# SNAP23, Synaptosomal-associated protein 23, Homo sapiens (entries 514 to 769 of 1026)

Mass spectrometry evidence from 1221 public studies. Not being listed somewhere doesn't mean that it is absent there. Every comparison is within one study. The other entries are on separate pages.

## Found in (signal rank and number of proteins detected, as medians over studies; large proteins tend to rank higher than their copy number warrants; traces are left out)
OMM2.3 cells — no. 1800 of 3300 (1 study)
fibroblastic foci — no. 1600 of 2700 (1 study)
muscle-tendon tissue — no. 1700 of 3000 (1 study)
ARPE-19 cells — no. 2500 of 6600 (2 studies, 1900 to 3200)
RH36 cells — no. 2000 of 4300 (1 study)
DLD-1 cells — no. 2100 of 4600 (7 studies, 1500 to 4300)
substantia nigra — no. 2300 of 5200 (1 study)
choroid plexus organoids — no. 2500 of 6300 (1 study)
HFFF2 cells (Homo sapiens with Human betaherpesvirus 5) — no. 2600 of 6800 (1 study)
H1299 cells — no. 2700 of 7300 (3 studies, 1700 to 3000)
bladder cancer cell lines — no. 2200 of 4900 (1 study)
iPSC-derived astrocytes (Homo sapiens with JC polyomavirus) — no. 2800 of 7600 (1 study)
BT-20 cells — no. 2500 of 6000 (2 studies, 2300 to 2700)
pleura — no. 2400 of 5500 (1 study)
kidney cortex — no. 2200 of 4600 (2 studies, 1900 to 2500)
SW620 cells — no. 2600 of 6700 (4 studies, 2000 to 4600)
adipose-derived stem cells — no. 1800 of 3100 (1 study)
memory T cells — no. 2400 of 5500 (1 study)
3D bone model — no. 1900 of 3300 (1 study)
Tig120 fibroblasts — no. 1900 of 3500 (1 study)
iPSC-derived podocytes — no. 1900 of 3400 (1 study)
LS174T cells — no. 2200 of 4700 (2 studies, 1700 to 2700)
SW48 cells — no. 1900 of 3400 (1 study)
cervical squamous cell carcinoma cells — no. 2600 of 6300 (1 study)
SaOS-2 cells — no. 2700 of 7000 (1 study)
myocardium — no. 2500 of 6000 (1 study)
HSMM-C3 cells — no. 2100 of 4100 (1 study)
SH-SY5Y cells — no. 2800 of 7300 (8 studies, middle half 2000 to 3900)
cytotrophoblast progenitor cells — no. 1800 of 2900 (1 study)
oral squamous cell carcinoma — no. 2200 of 4600 (1 study)
GSC456 glioblastoma stem cells — no. 2700 of 7000 (1 study)
brain — no. 2500 of 5700 (2 studies, 2300 to 2700)
QBI-293 cells — no. 2700 of 7000 (1 study)
iris — no. 1700 of 2800 (1 study)
BJ-5ta cells — no. 2600 of 6400 (1 study)
SK-HEP-1 cells — no. 2000 of 3600 (1 study)
hippocampus — no. 2300 of 4700 (2 studies, 2200 to 2400)
HPAC cells — no. 2600 of 6100 (1 study)
MCF-7 cells — no. 2700 of 6600 (15 studies, middle half 2300 to 2800)
HL-60 cells — no. 2400 of 5300 (5 studies, 1300 to 3600)
IMR-90 cells — no. 2900 of 7500 (1 study)
trophoblast stem cells — no. 2400 of 5200 (2 studies, 1500 to 3300)
SCC-25 cells — no. 1900 of 3300 (1 study)
Huh-7 Lunet cells — no. 1700 of 2700 (1 study)
liver — no. 2300 of 4900 (15 studies, middle half 2200 to 3000)
mature monocyte-derived dendritic cells (Homo sapiens with human herpesvirus 1) — no. 2100 of 3800 (1 study)
T47D cells — no. 2500 of 5600 (5 studies, 610 to 3700)
perirhinal cortex — no. 2400 of 4900 (1 study)
epithelium overlying fibroblastic foci — no. 1700 of 2500 (1 study)
SCC61 cells — no. 2000 of 3300 (1 study)
BT-549 cells — no. 2900 of 7200 (2 studies, 2200 to 3500)
regulatory T cells — no. 1900 of 3100 (1 study)
A549 cells — no. 2700 of 6400 (23 studies, middle half 2200 to 3100)
soleus muscle — no. 2400 of 4700 (2 studies, 2300 to 2400)
SK-BR-3 cells — no. 2300 of 4500 (2 studies, 2200 to 2500)
A375R cells — no. 2600 of 5600 (1 study)
fibroblasts (Homo sapiens with human cytomegalovirus) — no. 2800 of 6600 (1 study)
NCI-H838 cells — no. 2000 of 3100 (1 study)
pancreatic islets — no. 2400 of 4700 (1 study)
heart left ventricle — no. 2900 of 6800 (2 studies, 2600 to 3100)
internal thoracic artery endothelial cells — no. 1900 of 3000 (1 study)
D283 Med cells — no. 3400 of 9600 (1 study)
urothelial cells (Homo sapiens with BK polyomavirus) — no. 3100 of 7500 (1 study)
skin — no. 2500 of 5000 (4 studies, 1800 to 3700)
pericytes (Homo sapiens with Severe acute respiratory syndrome coronavirus 2) — no. 2900 of 6500 (1 study)
right atrial appendage — no. 2200 of 3900 (1 study)
A549-hACE2 cells — no. 2900 of 6700 (1 study)
SK-OV-3 cells — no. 2400 of 4400 (4 studies, 960 to 2700)
bone marrow plasma cells — no. 2500 of 4900 (2 studies, 1700 to 3300)
UPMD2 cells — no. 2000 of 3200 (1 study)
SK-N-BE(2) cells — no. 2900 of 6600 (2 studies, 2500 to 3300)
urothelial cells — no. 3100 of 7500 (1 study)
HBEC3-KT cells — no. 2400 of 4600 (1 study)
2-cell embryo — no. 2800 of 6100 (1 study)
olfactory bulb — no. 2100 of 3300 (1 study)
ovarian carcinoma — no. 2400 of 4400 (1 study)
skeletal muscle — no. 2000 of 3200 (3 studies, 1500 to 2300)
patient-derived tumoroids — no. 3000 of 6600 (1 study)
heart — no. 2000 of 3100 (2 studies, 1200 to 2900)
cancer-associated fibroblasts — no. 3000 of 6700 (2 studies, 2100 to 3900)
thoracic aorta — no. 3000 of 6800 (1 study)
A549 cells (Homo sapiens with Influenza A virus) — no. 3100 of 7100 (4 studies, 2700 to 4300)
A549-hACE2 cells (Homo sapiens with Severe acute respiratory syndrome coronavirus 2) — no. 3000 of 6700 (1 study)
naive T cells — no. 2700 of 5400 (1 study)
H9 embryonic stem cells — no. 2500 of 4600 (1 study)
BT-474 cells — no. 3300 of 8000 (2 studies, 2700 to 3900)
urothelial tumor cells — no. 2300 of 3700 (1 study)
conventional CD4+ T cells — no. 2000 of 3000 (1 study)
urothelial tumoroids — no. 2300 of 3800 (1 study)
left ventricle — no. 2800 of 5600 (4 studies, 1900 to 3600)
LGG275 astrocytoma cells — no. 2700 of 5300 (1 study)
22Rv1 cells — no. 2700 of 5200 (7 studies, 1100 to 4000)
HEK293T cells (Homo sapiens with Severe acute respiratory syndrome coronavirus 2) — no. 2700 of 5200 (1 study)
QH cells — no. 2200 of 3500 (1 study)
pericytes (Homo sapiens with Human immunodeficiency virus 1 with Severe acute respiratory syndrome coronavirus 2) — no. 3000 of 6500 (1 study)
OVSAHO cells — no. 2600 of 5000 (1 study)
2102Ep cells — no. 2100 of 3200 (1 study)
H4 neuroglioma cells — no. 2200 of 3500 (1 study)
A549 cells (Homo sapiens with Influenza B virus) — no. 2800 of 5300 (1 study)
liver spheroids — no. 2900 of 5900 (1 study)
hepatocyte spheroids — no. 2100 of 3200 (1 study)
exocrine pancreas — no. 2900 of 5800 (2 studies, 2800 to 3000)
SCaBER cells — no. 2800 of 5400 (1 study)
stem cell-derived cerebral organoids — no. 2800 of 5600 (1 study)
Caki-2 cells — no. 2200 of 3300 (1 study)
P12-ICHIKAWA cells — no. 2200 of 3300 (1 study)
left atrium — no. 2800 of 5300 (1 study)
right atrium — no. 2800 of 5200 (2 studies, 2600 to 3000)
SeAx cells — no. 2300 of 3500 (1 study)
A549 cells (Homo sapiens with Severe acute respiratory syndrome coronavirus 2) — no. 2600 of 4500 (3 studies, 1900 to 3400)
Ewing sarcoma xenograft tumors (Homo sapiens with Mus musculus) — no. 2900 of 5600 (1 study)
SK-N-SH cells — no. 2200 of 3300 (1 study)
LS1034 cells — no. 3500 of 7900 (1 study)
white matter — no. 2800 of 5200 (2 studies, 1800 to 3900)
SK-N-SH cells (Homo sapiens with West Nile virus) — no. 2200 of 3200 (1 study)
OE33 cells — no. 2700 of 4600 (2 studies, 2100 to 3200)
limbal epithelial stem cells — no. 2600 of 4100 (1 study)
RPTEC/TERT1 cells — no. 2500 of 4000 (1 study)
germinal vesicle oocytes — no. 3100 of 6000 (1 study)
paraganglioma — no. 2400 of 3500 (1 study)
pancreatic stroma — no. 3000 of 5300 (1 study)
AC16 cells (Homo sapiens with Severe acute respiratory syndrome coronavirus 2) — no. 2700 of 4400 (1 study)
C-28/I2 cells — no. 2500 of 3800 (1 study)
midbrain organoids — no. 3200 of 6300 (1 study)
pancreatic neuroendocrine neoplasm — no. 3400 of 7000 (1 study)
craniopharyngioma — no. 2400 of 3600 (1 study)
glioblastoma cells — no. 3500 of 7200 (3 studies, 1700 to 3800)
anterior lens capsule — no. 3000 of 5500 (1 study)
intermediate monocytes — no. 2600 of 4100 (1 study)
neural stem cells — no. 3800 of 8400 (2 studies, 3400 to 4100)
A549 cells (Homo sapiens with Human adenovirus C serotype 5) — no. 3100 of 5600 (1 study)
hepatocytes — no. 2900 of 4800 (4 studies, 1900 to 3300)
SiHa cells (Homo sapiens with Human papillomavirus type 16) — no. 2600 of 3900 (1 study)
A549-ACE2 cells (Homo sapiens with Severe acute respiratory syndrome-related coronavirus) — no. 3100 of 5700 (1 study)
KM12SM cells — no. 3400 of 6700 (1 study)
1321N1 cells — no. 4300 of 11000 (1 study)
pericytes — no. 3400 of 6500 (1 study)
entorhinal cortex — no. 3000 of 4800 (1 study)
differentiated neural progenitor cells — no. 3300 of 5900 (1 study)
Capan-2 cells — no. 3000 of 4900 (1 study)
colon cancer cells — no. 3400 of 6100 (1 study)
iPSC-derived midbrain progenitor cells — no. 3600 of 6700 (1 study)
Merkel cell carcinoma xenograft tumor (Homo sapiens with Mus musculus) — no. 4600 of 11000 (1 study)
exocrine pancreas parenchyma — no. 3400 of 5900 (1 study)
iPSC-derived neural cells — no. 4100 of 8300 (1 study)
OECM-1 cells — no. 3600 of 6700 (1 study)
cerebral organoids — no. 3700 of 6800 (5 studies, 2000 to 4300)
SCC13 cells — no. 3000 of 4400 (1 study)
pancreatic stellate cells — no. 2900 of 4200 (1 study)
cerebral cortex — no. 3400 of 5600 (3 studies, 2100 to 3900)
SK-N-BE(2) cells (Homo sapiens with Human alphaherpesvirus 3) — no. 3500 of 5600 (1 study)
COR-L24 cells — no. 4400 of 8500 (1 study)
LNCaP AI cells — no. 4000 of 6700 (1 study)
low-grade serous ovarian carcinoma cell lines — no. 3600 of 5500 (1 study)
KM12C cells — no. 4100 of 6800 (1 study)
prefrontal cortex — no. 4800 of 8500 (1 study)
metastatic pancreatic ductal adenocarcinoma tumor — no. 4600 of 7000 (1 study)
iPSC-derived dopaminergic neurons — no. 5300 of 8800 (1 study)
medulloblastoma — no. 5100 of 7700 (2 studies, 4700 to 5500)
SW1463 cells — no. 5400 of 8600 (1 study)
medulloblastoma tumor — no. 5500 of 8300 (1 study)

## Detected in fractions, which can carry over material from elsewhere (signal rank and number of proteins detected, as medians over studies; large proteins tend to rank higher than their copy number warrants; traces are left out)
K562 cells, lysosomes — no. 140 of 3700 (1 study)
NLF cells, plasma membrane — no. 160 of 4300 (1 study)
YTS-1 cells, extracellular vesicles — no. 51 of 410 (1 study)
Ewing sarcoma xenograft tumors, plasma membrane (Homo sapiens with Mus musculus) — no. 110 of 1800 (1 study)
HUVEC, extracellular matrix deposit — no. 110 of 1700 (1 study)
SK-N-AS cells, plasma membrane — no. 190 of 4400 (1 study)
blood serum, peptide fraction — no. 35 of 140 (1 study)
A549 cells, early endosomes (Homo sapiens with Influenza A virus) — no. 260 of 7400 (1 study)
K562 cells, lysosomal insoluble fraction — no. 180 of 3600 (1 study)
SH-SY5Y cells, plasma membrane — no. 220 of 4600 (1 study)
A549 cells, late endosomes (Homo sapiens with Influenza A virus) — no. 290 of 7200 (1 study)
PC-3 cells, extracellular vesicles — no. 110 of 1000 (1 study)
P493-6 cells, membranes — no. 180 of 2700 (1 study)
metastatic melanoma tissue, extracellular vesicles — no. 280 of 6000 (1 study)
umbilical vein endothelial cells, mitochondria — no. 230 of 2900 (1 study)
H1299 cells, extracellular vesicles — no. 110 of 640 (1 study)
NBL-S cells, plasma membrane — no. 320 of 4800 (1 study)
trophectoderm stem cells, extracellular vesicles — no. 220 of 2300 (1 study)
Jurkat cells, SMA-resistant membranes — no. 180 of 1500 (1 study)
Expi293F cells, extracellular vesicles — no. 260 of 2900 (1 study)
C91/PL cells, virions (Homo sapiens with Human T-lymphotropic virus 1) — no. 220 of 2100 (1 study)
amniotic fluid, extracellular vesicles — no. 300 of 3400 (3 studies, 210 to 440)
HL-60 cells, SMA-resistant membranes — no. 200 of 1400 (1 study)
platelets, secretome — no. 240 of 1900 (1 study)
MOLM-14 cells, extracellular vesicles — no. 300 of 2800 (1 study)
glioma cells, extracellular vesicles — no. 180 of 980 (1 study)
HEK293T cells, extracellular vesicles — no. 280 of 2300 (4 studies, 180 to 410)
urine, extracellular vesicles — no. 200 of 1100 (4 studies, 74 to 440)
SHEP21N cells, membranes — no. 340 of 3200 (1 study)
K562 cells, mitochondria insoluble fraction — no. 310 of 2700 (1 study)
ARPE-19 cells, early endosomes — no. 310 of 2600 (1 study)
red blood cells, membranes — no. 210 of 1100 (1 study)
seminal plasma, extracellular vesicles — no. 310 of 2200 (1 study)
HEK293T cells, lysosomes — no. 340 of 2700 (1 study)
cardiac progenitor cells, extracellular vesicles — no. 210 of 960 (2 studies, 100 to 310)
U2OS cells, mitochondrial membranes — no. 400 of 3600 (1 study)
lung adenocarcinoma cell lines, membranes — no. 320 of 2200 (1 study)
platelets, extracellular vesicles — no. 200 of 810 (1 study)
blood plasma, extracellular vesicles — no. 330 of 2200 (4 studies, 210 to 410)
K562 cells, SMA-resistant membranes — no. 190 of 710 (1 study)
MDA-MB-231 cells, membranes — no. 490 of 4300 (1 study)
Kelly cells, plasma membrane — no. 430 of 3400 (1 study)
MCF10A cells, extracellular vesicles — no. 290 of 1500 (2 studies, 180 to 400)
NCCIT cells, membranes — no. 440 of 3400 (1 study)
LAPC-4 cells, extracellular vesicles — no. 570 of 5600 (1 study)
PANC-1 cells, extracellular vesicles — no. 390 of 2500 (1 study)
SK-N-BE(2)-C cells, plasma membrane — no. 540 of 4900 (1 study)
saliva, extracellular vesicles — no. 260 of 1100 (1 study)
SK-OV-3 cells, extracellular vesicles — no. 270 of 1200 (1 study)
HCT116 cells, membranes — no. 490 of 3800 (1 study)
aortic valve, extracellular vesicles — no. 240 of 900 (1 study)
TOM-1 cells, cell surface — no. 390 of 2300 (1 study)
carotid atherosclerotic plaque, extracellular vesicles — no. 260 of 980 (2 studies, 220 to 300)
MRC-5 cells, membranes — no. 440 of 2800 (1 study)
SUP-B15 cells, cell surface — no. 410 of 2300 (1 study)
HEK293 cells, mitochondria — no. 610 of 5200 (4 studies, 370 to 720)
iPSC-derived astrocytes, extracellular vesicles — no. 530 of 3600 (1 study)
Jurkat cells, extracellular vesicles — no. 580 of 4100 (2 studies, 450 to 700)
myoblasts, membranes — no. 500 of 3000 (1 study)
lung, extracellular vesicles — no. 390 of 1800 (1 study)
MDA-MB-231 cells, extracellular vesicles — no. 420 of 2000 (4 studies, 380 to 500)
glioblastoma cells, mitochondria-associated membranes — no. 820 of 7500 (1 study)
umbilical vein endothelial cells, mitochondria (Homo sapiens with Acinetobacter baumannii) — no. 490 of 2600 (1 study)
PLB-985 cells, extracellular vesicles — no. 370 of 1400 (1 study)
ascites, extracellular vesicles — no. 370 of 1500 (1 study)
IMR-5 cells, plasma membrane — no. 650 of 4500 (1 study)
apoptotic bodies, extracellular vesicles — no. 470 of 2200 (1 study)
iPSC-derived astrocytes, extracellular vesicles (Homo sapiens with JC polyomavirus) — no. 610 of 3600 (1 study)
ARPE-19 cells, extracellular vesicles — no. 430 of 1700 (1 study)
ARPE-19 cells, late endosomes — no. 520 of 2400 (1 study)
PLB-985 cells, extracellular vesicles (Homo sapiens with Aspergillus fumigatus) — no. 420 of 1500 (1 study)
virions (Zaire ebolavirus with Homo sapiens) — no. 630 of 3300 (1 study)
MCF-7 cells, extracellular vesicles — no. 520 of 2100 (1 study)
Caco-2 cells, membranes — no. 580 of 2600 (1 study)
Huh7 cells, nucleus — no. 750 of 4200 (1 study)
pancreatic cancer cell lines, nucleus — no. 620 of 2800 (1 study)
BV-173 cells, cell surface — no. 590 of 2500 (1 study)
rhabdomyosarcoma cells, membranes — no. 800 of 4500 (1 study)
N/TERT keratinocytes, cell surface — no. 640 of 2800 (1 study)
vascular smooth muscle cells, extracellular vesicles — no. 760 of 3900 (1 study)
HEK293F cells, microsomes — no. 730 of 3500 (1 study)
brain white matter, myelin — no. 850 of 4600 (1 study)
HT-29 cells, extracellular vesicles — no. 610 of 2300 (1 study)
K562 cells, mitochondria soluble fraction — no. 620 of 2200 (1 study)
plasma cells, cell surface — no. 790 of 3500 (1 study)
appendix, lysosome-enriched fraction — no. 630 of 2100 (1 study)
neuroblastoma xenograft, plasma membrane — no. 890 of 4300 (1 study)
fibroblasts, organelles — no. 1100 of 6700 (1 study)
iPSC-derived cardiac fibroblast matrix, decellularized extracellular matrix — no. 1000 of 5700 (1 study)
HAP1 cells, mitochondria — no. 730 of 2700 (1 study)
SEM cells, cell surface — no. 680 of 2400 (1 study)
REH cells, cell surface — no. 670 of 2300 (1 study)
fibroblasts, organelles (Homo sapiens with Murine respirovirus) — no. 1200 of 6700 (1 study)
pancreatic cancer cell lines, cell surface — no. 860 of 3600 (1 study)
NCI-H358 tumoroids, extracellular matrix extract — no. 730 of 2500 (1 study)